Title: cDNA FLJ77670, highly similar to Homo sapiens ribosomal protein S15a (RPS15A), mRNA (A8K7H3) in Homo sapiens

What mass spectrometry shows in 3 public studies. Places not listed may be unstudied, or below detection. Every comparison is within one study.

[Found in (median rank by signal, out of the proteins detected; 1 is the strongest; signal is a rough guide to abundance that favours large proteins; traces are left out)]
  liver microtissues | rank 480 of 1300 (1 study)
  coronary artery smooth muscle cells | rank 2000 of 3800 (1 study)

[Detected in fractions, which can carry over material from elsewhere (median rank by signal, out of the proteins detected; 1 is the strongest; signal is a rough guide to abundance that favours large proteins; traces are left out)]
  monocyte-derived macrophages, cell surface | rank 78 of 890 (1 study)